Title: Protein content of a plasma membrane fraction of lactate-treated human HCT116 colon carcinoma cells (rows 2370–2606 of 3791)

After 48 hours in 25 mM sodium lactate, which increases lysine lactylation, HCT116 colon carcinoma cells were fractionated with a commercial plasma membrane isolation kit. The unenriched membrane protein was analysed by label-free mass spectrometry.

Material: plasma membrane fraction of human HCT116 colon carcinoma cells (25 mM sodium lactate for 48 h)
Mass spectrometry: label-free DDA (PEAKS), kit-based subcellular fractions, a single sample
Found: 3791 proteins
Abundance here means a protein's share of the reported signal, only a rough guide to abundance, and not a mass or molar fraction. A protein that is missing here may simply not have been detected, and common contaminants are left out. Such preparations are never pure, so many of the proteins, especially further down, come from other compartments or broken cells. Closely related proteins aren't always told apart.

PCYOX1L Prenylcysteine oxidase 1-like	14 ppm, known location: secreted
DOCK7 Dedicator of cytokinesis protein 7	14 ppm, known location: cell projection and axon
FYCO1 FYVE and coiled-coil domain-containing protein 1	14 ppm, known location: cytoplasmic vesicle and autophagosome
PCM1 Pericentriolar material 1 protein	14 ppm, known location: cytoplasm and cytoskeleton
MGRN1 E3 ubiquitin-protein ligase MGRN1	14 ppm, known location: early endosome and cytoplasm
AP1S1 AP-1 complex subunit sigma-1A	14 ppm, known location: Golgi and cytoplasmic vesicle membrane
MRPL16 Large ribosomal subunit protein uL16m	14 ppm, known location: mitochondrion
FOLR1 Folate receptor alpha	14 ppm, known location: cell membrane and apical cell membrane
HSPA14 Heat shock 70 kDa protein 14	14 ppm, known location: cytoplasm and cytosol
ARL3 ADP-ribosylation factor-like protein 3	14 ppm, known location: Golgi and cytoplasm
RAC3 Ras-related C3 botulinum toxin substrate 3	14 ppm, known location: cytoplasm and endomembrane system
EPN1 Epsin-1	14 ppm, known location: cytoplasm and cell membrane
UBE2V2 Ubiquitin-conjugating enzyme E2 variant 2	14 ppm
PAM Peptidyl-glycine alpha-amidating monooxygenase	14 ppm, known location: cytoplasmic vesicle and secretory vesicle membrane
NSUN5 28S rRNA (cytosine-C(5))-methyltransferase	14 ppm, known location: nucleus and nucleolus
MRPL23 Large ribosomal subunit protein uL23m	14 ppm, known location: mitochondrion
DUT Deoxyuridine 5'-triphosphate nucleotidohydrolase, mitochondrial	14 ppm, known location: nucleus and mitochondrion
MARK2 Serine/threonine-protein kinase MARK2	14 ppm, known location: cell membrane and cytoplasm
ELMO3 Engulfment and cell motility protein 3	14 ppm, known location: cytoplasm
ADSS2 Adenylosuccinate synthetase isozyme 2	14 ppm, known location: cytoplasm and mitochondrion
TRA2A Transformer-2 protein homolog alpha	14 ppm, known location: nucleus
RAB3B Ras-related protein Rab-3B	14 ppm, known location: cell membrane and Golgi
BPNT1 3'(2'),5'-bisphosphate nucleotidase 1	14 ppm
VPS13C Intermembrane lipid transfer protein VPS13C	14 ppm, known location: mitochondrion and lipid droplet
NXN Nucleoredoxin	14 ppm, known location: cytoplasm and cytosol
B4GALT1 Beta-1,4-galactosyltransferase 1	14 ppm, known location: Golgi and cell membrane
PIP4K2A Phosphatidylinositol 5-phosphate 4-kinase type-2 alpha	14 ppm, known location: cell membrane and nucleus
HCFC1 Host cell factor 1	14 ppm, known location: cytoplasm and nucleus
F2RL1 Proteinase-activated receptor 2	14 ppm, known location: cell membrane
TNKS1BP1 182 kDa tankyrase-1-binding protein	14 ppm, known location: nucleus and cytoplasm
NHLRC2 NHL repeat-containing protein 2	14 ppm, known location: cytoplasm and cytosol
ROMO1 Reactive oxygen species modulator 1	14 ppm, known location: mitochondrion
MIB1 E3 ubiquitin-protein ligase MIB1	14 ppm, known location: cytoplasm and cytoskeleton
PAIP1 Polyadenylate-binding protein-interacting protein 1	14 ppm, known location: cytoplasm
SHMT1 Serine hydroxymethyltransferase, cytosolic	14 ppm, known location: cytoplasm
RBM28 RNA-binding protein 28	14 ppm, known location: nucleus and nucleolus
SLC35E1 Solute carrier family 35 member E1	14 ppm, known location: membrane
DR1 Protein Dr1	14 ppm, known location: nucleus
KIRREL1 Kin of IRRE-like protein 1	14 ppm, known location: cell membrane
EMG1 Ribosomal RNA small subunit methyltransferase NEP1	13 ppm, known location: nucleus and nucleolus
TACSTD2 Tumor-associated calcium signal transducer 2	13 ppm, known location: membrane
RAB11A Ras-related protein Rab-11A	13 ppm, known location: cell membrane and endosome membrane
ACO2 Aconitate hydratase, mitochondrial	13 ppm, known location: mitochondrion
CUL4B Cullin-4B	13 ppm, known location: cytoplasm and nucleus
LAPTM4A Lysosomal-associated transmembrane protein 4A	13 ppm, known location: endomembrane system
THEM6 Protein THEM6	13 ppm, known location: secreted
KDM3B Lysine-specific demethylase 3B	13 ppm, known location: nucleus
IPO11 Importin-11	13 ppm, known location: cytoplasm and nucleus
H2AC20 Histone H2A type 2-C	13 ppm, known location: nucleus and chromosome
RAB8B Ras-related protein Rab-8B	13 ppm, known location: cell membrane and cytoplasmic vesicle
ELAC2 Zinc phosphodiesterase ELAC protein 2	13 ppm, known location: mitochondrion and nucleus
DNAJC2 DnaJ homolog subfamily C member 2	13 ppm, known location: nucleus and cytoplasm
TERF2IP Telomeric repeat-binding factor 2-interacting protein 1	13 ppm, known location: nucleus and cytoplasm
NIP7 60S ribosome subunit biogenesis protein NIP7 homolog	13 ppm, known location: nucleus and nucleolus
UQCC3 Ubiquinol-cytochrome-c reductase complex assembly factor 3	13 ppm, known location: mitochondrion
RAB11FIP5 Rab11 family-interacting protein 5	13 ppm, known location: cytoplasm and recycling endosome membrane
STX2 Syntaxin-2	13 ppm, known location: membrane
COA3 Cytochrome c oxidase assembly factor 3 homolog, mitochondrial	13 ppm, known location: mitochondrion
RBM25 RNA-binding protein 25	13 ppm, known location: nucleus and cytoplasm
ANTXR1 Anthrax toxin receptor 1	13 ppm, known location: cell membrane and cell projection
TMEM237 Transmembrane protein 237	13 ppm, known location: membrane and cell projection
PPP2R5D Serine/threonine-protein phosphatase 2A 56 kDa regulatory subunit delta isoform	13 ppm, known location: cytoplasm and nucleus
MVD Diphosphomevalonate decarboxylase	13 ppm, known location: cytoplasm
DCXR L-xylulose reductase	13 ppm, known location: membrane
USP46 Ubiquitin carboxyl-terminal hydrolase 46	13 ppm, known location: cytoplasm
DDX19A ATP-dependent RNA helicase DDX19A	13 ppm, known location: cytoplasm and nucleus
ACTL6A Actin-like protein 6A	13 ppm, known location: nucleus
GPR107 Protein GPR107	13 ppm, known location: cell membrane and Golgi
NELFB Negative elongation factor B	13 ppm, known location: nucleus
TRIP13 Pachytene checkpoint protein 2 homolog	13 ppm
TRMT112 Multifunctional methyltransferase subunit TRM112-like protein	13 ppm, known location: nucleus and nucleoplasm
PTGES Prostaglandin E synthase	13 ppm, known location: membrane and cytoplasm
DDX52 Probable ATP-dependent RNA helicase DDX52	13 ppm, known location: nucleus and nucleolus
NUP98 Nuclear pore complex protein Nup98-Nup96	13 ppm, known location: nucleus and nuclear pore complex
CLCN7 H(+)/Cl(-) exchange transporter 7	13 ppm, known location: lysosome
MEAK7 MTOR-associated protein MEAK7	13 ppm, known location: membrane and cytoplasm
SOD2 Superoxide dismutase [Mn], mitochondrial	13 ppm, known location: mitochondrion
MRPL11 Large ribosomal subunit protein uL11m	13 ppm, known location: mitochondrion
RBM42 RNA-binding protein 42	13 ppm, known location: nucleus and cytoplasm
SLC39A11 Zinc transporter ZIP11	13 ppm, known location: cell membrane and nucleus
PIN1 Peptidyl-prolyl cis-trans isomerase NIMA-interacting 1	13 ppm, known location: nucleus and cytoplasm
PIP4K2C Phosphatidylinositol 5-phosphate 4-kinase type-2 gamma	13 ppm, known location: endoplasmic reticulum and cytoplasm
ICMT Protein-S-isoprenylcysteine O-methyltransferase	13 ppm, known location: endoplasmic reticulum
VAV2 Guanine nucleotide exchange factor VAV2	13 ppm
NAT14 Probable N-acetyltransferase 14	13 ppm, known location: membrane
MRPL40 Large ribosomal subunit protein mL40	13 ppm, known location: mitochondrion
CNTRL Centriolin	13 ppm, known location: cytoplasm and cytoskeleton
PKN2 Serine/threonine-protein kinase N2	13 ppm, known location: cytoplasm and nucleus
SRM Spermidine synthase	13 ppm
RRP12 RRP12-like protein	13 ppm, known location: nucleus and nucleolus
ITFG1 T-cell immunomodulatory protein	13 ppm, known location: secreted and membrane
SRRM2 Serine/arginine repetitive matrix protein 2	12 ppm, known location: nucleus
SF3B5 Splicing factor 3B subunit 5	12 ppm, known location: nucleus
HTATIP2 Protein HTATIP2	12 ppm, known location: cytoplasm
UBE2E1 Ubiquitin-conjugating enzyme E2 E1	12 ppm, known location: nucleus
USP6NL USP6 N-terminal-like protein	12 ppm, known location: Golgi and cytoplasmic vesicle
NUP155 Nuclear pore complex protein Nup155	12 ppm, known location: nucleus and nuclear pore complex
FMNL2 Formin-like protein 2	12 ppm, known location: cytoplasm
AGPAT1 1-acyl-sn-glycerol-3-phosphate acyltransferase alpha	12 ppm, known location: endoplasmic reticulum
PLSCR1 Phospholipid scramblase 1	12 ppm, known location: cell membrane and nucleus
TRIP10 Cdc42-interacting protein 4	12 ppm, known location: cytoplasm and cytoskeleton
SMARCA5 SWI/SNF-related matrix-associated actin-dependent regulator of chromatin subfamily A member 5	12 ppm, known location: nucleus and chromosome
MRPS25 Small ribosomal subunit protein mS25	12 ppm, known location: mitochondrion
AIDA Axin interactor, dorsalization-associated protein	12 ppm
GCC2 GRIP and coiled-coil domain-containing protein 2	12 ppm, known location: cytoplasm and Golgi
MAPT Microtubule-associated protein tau	12 ppm, known location: cytoplasm and cytosol
ATP11C Phospholipid-transporting ATPase IG	12 ppm, known location: cell membrane and endoplasmic reticulum
PTPA Serine/threonine-protein phosphatase 2A activator	12 ppm, known location: cytoplasm and nucleus
PTPRK Receptor-type tyrosine-protein phosphatase kappa	12 ppm, known location: cell junction and adherens junction
MFSD12 Major facilitator superfamily domain-containing protein 12	12 ppm, known location: melanosome membrane and lysosome
FRMD5 FERM domain-containing protein 5	12 ppm, known location: membrane and cell junction
PGM2 Phosphopentomutase	12 ppm, known location: cytoplasm and cytosol
MRPL13 Large ribosomal subunit protein uL13m	12 ppm, known location: mitochondrion
EMC6 ER membrane protein complex subunit 6	12 ppm, known location: endoplasmic reticulum
RIDA 2-iminobutanoate/2-iminopropanoate deaminase	12 ppm, known location: cytoplasm and nucleus
GLS Glutaminase kidney isoform, mitochondrial	12 ppm, known location: mitochondrion and cytoplasm
WBP11 WW domain-binding protein 11	12 ppm, known location: nucleus and cytoplasm
CMTM4 CKLF-like MARVEL transmembrane domain-containing protein 4	12 ppm, known location: membrane
NDFIP1 NEDD4 family-interacting protein 1	12 ppm, known location: endosome membrane and Golgi
CMC1 COX assembly mitochondrial protein homolog	12 ppm, known location: mitochondrion
FNDC3A Fibronectin type-III domain-containing protein 3A	12 ppm, known location: Golgi
TBCB Tubulin-folding cofactor B	12 ppm, known location: cytoplasm and cytoskeleton
HADH Hydroxyacyl-coenzyme A dehydrogenase, mitochondrial	12 ppm, known location: mitochondrion
PPIF Peptidyl-prolyl cis-trans isomerase F, mitochondrial	12 ppm, known location: mitochondrion
GDAP1 Ganglioside-induced differentiation-associated protein 1	12 ppm, known location: mitochondrion and cytoplasm
LPCAT3 Lysophospholipid acyltransferase 5	12 ppm, known location: endoplasmic reticulum
TUBB4A Tubulin beta-4A chain	12 ppm, known location: cytoplasm and cytoskeleton
PDAP1 28 kDa heat- and acid-stable phosphoprotein	12 ppm
OXA1L Mitochondrial inner membrane protein OXA1L	12 ppm, known location: mitochondrion
GTPBP4 GTP-binding protein 4	12 ppm, known location: nucleus and nucleolus
EXOSC10 Exosome complex component 10	12 ppm, known location: cytoplasm and nucleus
SYVN1 E3 ubiquitin-protein ligase synoviolin	12 ppm, known location: endoplasmic reticulum
NDUFB3 NADH dehydrogenase [ubiquinone] 1 beta subcomplex subunit 3	12 ppm, known location: mitochondrion
TM7SF3 Transmembrane 7 superfamily member 3	12 ppm, known location: cell membrane
TM9SF1 Transmembrane 9 superfamily member 1	12 ppm, known location: lysosome and cytoplasmic vesicle
CNIH1 Protein cornichon homolog 1	12 ppm, known location: endoplasmic reticulum and Golgi
KCT2 Keratinocyte-associated transmembrane protein 2	12 ppm, known location: membrane
RAB4A Ras-related protein Rab-4A	11 ppm, known location: membrane and cytoplasm
SMC1A Structural maintenance of chromosomes protein 1A	11 ppm, known location: nucleus and chromosome
UFSP2 Ufm1-specific protease 2	11 ppm, known location: endoplasmic reticulum and cytoplasm
TMEM87B Transmembrane protein 87B	11 ppm, known location: Golgi
COMMD9 COMM domain-containing protein 9	11 ppm, known location: nucleus and cytoplasmic vesicle
GTF3C5 General transcription factor 3C polypeptide 5	11 ppm, known location: nucleus
MRPS28 Small ribosomal subunit protein bS1m	11 ppm, known location: mitochondrion
KIAA0319L Dyslexia-associated protein KIAA0319-like protein	11 ppm, known location: cytoplasmic granule membrane and Golgi
PGM3 Phosphoacetylglucosamine mutase	11 ppm
PRPS1 Ribose-phosphate pyrophosphokinase 1	11 ppm
TIMM23 Mitochondrial import inner membrane translocase subunit Tim23	11 ppm, known location: mitochondrion
EXOC2 Exocyst complex component 2	11 ppm, known location: midbody and midbody ring
POLDIP2 Polymerase delta-interacting protein 2	11 ppm, known location: mitochondrion and nucleus
SRGAP2 SLIT-ROBO Rho GTPase-activating protein 2	11 ppm, known location: cell membrane and cell projection
TCIRG1 V-type proton ATPase 116 kDa subunit a 3	11 ppm, known location: membrane
DNPEP Aspartyl aminopeptidase	11 ppm, known location: cytoplasm
CDIPT CDP-diacylglycerol--inositol 3-phosphatidyltransferase	11 ppm, known location: endoplasmic reticulum and cell membrane
C2CD5 C2 domain-containing protein 5	11 ppm, known location: cytoplasmic vesicle membrane and cytoplasm
VTI1B Vesicle transport through interaction with t-SNAREs homolog 1B	11 ppm, known location: early endosome membrane and late endosome membrane
RDH14 Retinol dehydrogenase 14	11 ppm
EVA1B Protein eva-1 homolog B	11 ppm, known location: membrane
CD82 CD82 antigen	11 ppm, known location: cell membrane and cytoplasmic vesicle
LTBP4 Latent-transforming growth factor beta-binding protein 4	11 ppm, known location: secreted and extracellular space
SAAL1 Protein SAAL1	11 ppm, known location: nucleus
SMCHD1 Structural maintenance of chromosomes flexible hinge domain-containing protein 1	11 ppm, known location: chromosome
BAX Apoptosis regulator BAX	11 ppm, known location: mitochondrion and cytoplasm
HMOX1 Heme oxygenase 1	11 ppm, known location: endoplasmic reticulum
HYPK Huntingtin-interacting protein K	11 ppm, known location: nucleus and cytoplasm
FAM171A2 Protein FAM171A2	11 ppm, known location: membrane
FERMT1 Fermitin family homolog 1	11 ppm, known location: cytoplasm and cytoskeleton
ENPP5 Ectonucleotide pyrophosphatase/phosphodiesterase family member 5	11 ppm, known location: secreted and membrane
CPSF7 Cleavage and polyadenylation specificity factor subunit 7	11 ppm, known location: nucleus and cytoplasm
GEMIN4 Gem-associated protein 4	11 ppm, known location: cytoplasm and nucleus
TXLNA Alpha-taxilin	11 ppm
MRPS11 Small ribosomal subunit protein uS11m	11 ppm, known location: mitochondrion
GPAA1 GPI-anchor transamidase component GPAA1	11 ppm, known location: endoplasmic reticulum
TPP2 Tripeptidyl-peptidase 2	11 ppm, known location: cytoplasm and nucleus
SF3A2 Splicing factor 3A subunit 2	11 ppm, known location: nucleus
SLC25A32 Solute carrier family 25 member 32	11 ppm, known location: mitochondrion
NDRG3 Protein NDRG3	11 ppm
MTA1 Metastasis-associated protein MTA1	11 ppm, known location: nucleus and cytoplasm
STAT3 Signal transducer and activator of transcription 3	11 ppm, known location: cytoplasm and nucleus
C12orf57 Protein C10	11 ppm, known location: cytoplasm
TMEM184C Transmembrane protein 184C	10 ppm, known location: membrane
PDE12 2',5'-phosphodiesterase 12	10 ppm, known location: mitochondrion
KANK2 KN motif and ankyrin repeat domain-containing protein 2	10 ppm, known location: cytoplasm and mitochondrion
PIGK GPI-anchor transamidase	10 ppm, known location: endoplasmic reticulum
EXOSC4 Exosome complex component RRP41	10 ppm, known location: cytoplasm and nucleus
GABARAPL2 Gamma-aminobutyric acid receptor-associated protein-like 2	10 ppm, known location: cytoplasmic vesicle and autophagosome
DNAJC10 DnaJ homolog subfamily C member 10	10 ppm, known location: endoplasmic reticulum
SEC31A Protein transport protein Sec31A	10 ppm, known location: cytoplasm and cytoplasmic vesicle
STING1 Stimulator of interferon genes protein	10 ppm, known location: endoplasmic reticulum and cytoplasm
ASIC1 Acid-sensing ion channel 1	10 ppm, known location: cell membrane and postsynaptic cell membrane
GTF3C3 General transcription factor 3C polypeptide 3	10 ppm, known location: nucleus
IGF1R Insulin-like growth factor 1 receptor	10 ppm, known location: cell membrane
ERLEC1 Endoplasmic reticulum lectin 1	10 ppm, known location: endoplasmic reticulum
POTEKP Putative beta-actin-like protein 3	10 ppm, known location: cytoplasm and cytoskeleton
DHODH Dihydroorotate dehydrogenase (quinone), mitochondrial	10 ppm, known location: mitochondrion
ATP2A3 Sarcoplasmic/endoplasmic reticulum calcium ATPase 3	10 ppm, known location: nucleus and endoplasmic reticulum
COMMD8 COMM domain-containing protein 8	10 ppm, known location: cytoplasm and nucleus
TRIM32 E3 ubiquitin-protein ligase TRIM32	10 ppm, known location: cytoplasm and mitochondrion
CYFIP2 Cytoplasmic FMR1-interacting protein 2	10 ppm, known location: cytoplasm and nucleus
TMEM161A Transmembrane protein 161A	10 ppm, known location: membrane
SLC38A10 Solute carrier family 38 member 10	10 ppm, known location: membrane
FIBP Acidic fibroblast growth factor intracellular-binding protein	10 ppm, known location: nucleus and endomembrane system
SAE1 SUMO-activating enzyme subunit 1	10 ppm, known location: nucleus
MED23 Mediator of RNA polymerase II transcription subunit 23	10 ppm, known location: nucleus
GPS1 COP9 signalosome complex subunit 1	10 ppm, known location: cytoplasm and nucleus
CMPK1 UMP-CMP kinase	10 ppm, known location: nucleus and cytoplasm
PPIH Peptidyl-prolyl cis-trans isomerase H	10 ppm, known location: nucleus and cytoplasm
CNOT11 CCR4-NOT transcription complex subunit 11	10 ppm, known location: cytoplasm and nucleus
MFSD10 Major facilitator superfamily domain-containing protein 10	10 ppm, known location: nucleus and cell membrane
KRR1 KRR1 small subunit processome component homolog	10 ppm, known location: nucleus and nucleolus
ARHGEF1 Rho guanine nucleotide exchange factor 1	10 ppm, known location: cytoplasm and membrane
NME3 Nucleoside diphosphate kinase 3	10 ppm, known location: mitochondrion and cytoplasm
PLRG1 Pleiotropic regulator 1	10 ppm, known location: nucleus
HLA-E HLA class I histocompatibility antigen, alpha chain E	10 ppm, known location: cell membrane and Golgi
PPP5C Serine/threonine-protein phosphatase 5	10 ppm, known location: nucleus and cytoplasm
EXOC8 Exocyst complex component 8	10 ppm, known location: cytoplasm and perinuclear region
DYNLT1 Dynein light chain Tctex-type 1	10 ppm, known location: Golgi and cytoplasm
NBAS NBAS subunit of NRZ tethering complex	10 ppm, known location: cytoplasm and endoplasmic reticulum
TEX264 Testis-expressed protein 264	10 ppm, known location: endoplasmic reticulum and cytoplasmic vesicle
SLC37A4 Glucose-6-phosphate exchanger SLC37A4	10 ppm, known location: endoplasmic reticulum
ANKFY1 Rabankyrin-5	10 ppm, known location: cytoplasm and endosome membrane
AKAP8L A-kinase anchor protein 8-like	10 ppm, known location: nucleus and pml body
ACADSB Short/branched chain specific acyl-CoA dehydrogenase, mitochondrial	10 ppm, known location: mitochondrion
SPRED2 Sprouty-related, EVH1 domain-containing protein 2	10 ppm, known location: cell membrane and cytoplasmic vesicle
PEPD Xaa-Pro dipeptidase	10 ppm
POLR2I DNA-directed RNA polymerase II subunit RPB9	9.9 ppm, known location: nucleus and nucleolus
YARS2 Tyrosine--tRNA ligase, mitochondrial	9.9 ppm, known location: mitochondrion
SIPA1 Signal-induced proliferation-associated protein 1	9.9 ppm, known location: nucleus and cytoplasm
HDHD5 Haloacid dehalogenase-like hydrolase domain-containing 5	9.9 ppm
MDC1 Mediator of DNA damage checkpoint protein 1	9.8 ppm, known location: nucleus and chromosome
STK26 Serine/threonine-protein kinase 26	9.8 ppm, known location: cytoplasm and Golgi
TSNAX Translin-associated protein X	9.8 ppm, known location: cytoplasm and perinuclear region
KDM1A Lysine-specific histone demethylase 1A	9.8 ppm, known location: nucleus and chromosome
VPS18 Vacuolar protein sorting-associated protein 18 homolog	9.8 ppm, known location: late endosome membrane and lysosome
SLC26A2 Sulfate transporter	9.8 ppm, known location: cell membrane and apical cell membrane
RNF167 E3 ubiquitin-protein ligase RNF167	9.7 ppm, known location: lysosome and endosome membrane
TIPRL TIP41-like protein	9.7 ppm, known location: cytoplasm